## yqgV (UPF0045 protein YqgV), Bacillus subtilis

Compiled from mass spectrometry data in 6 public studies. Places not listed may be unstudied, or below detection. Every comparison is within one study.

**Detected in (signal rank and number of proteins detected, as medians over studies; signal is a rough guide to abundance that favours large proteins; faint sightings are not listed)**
• spores and germinating cells	#710 of 1500 (1 study)
• cultured cells	#960 of 1800 (3 studies, 460 to 1300)
• pellicle biofilm	#1700 of 2500 (1 study)

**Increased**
• subtilin-induced IsaA production (2 h) vs non-induced, in cytosolic fraction of Bacillus subtilis 168 carrying pRAG3::isaA grown in LB medium: quantified only in IsaA induced (n=3)
• 3% ethanol (60 min) vs untreated, in stressosome deletion strain, in Bacillus subtilis PY79 cells with clean deletion of rsbRA-rsbS and all other stressosome components: quantified only in Deletion ethanol (n=3)
• 3% ethanol (60 min) vs untreated, in rsbRA/rsbS stop-codon strain, in Bacillus subtilis PY79 cells with stop codons in rsbRA and rsbS and deletion of other stressosome components: 1.9x (n=3)
• 20 h vs 8 h of biofilm growth, in pellicle biofilm of Bacillus subtilis NCIB 3610: 1.9x (n=3)
• 32 h vs 8 h of biofilm growth, in pellicle biofilm of Bacillus subtilis NCIB 3610: 2.2x (n=3)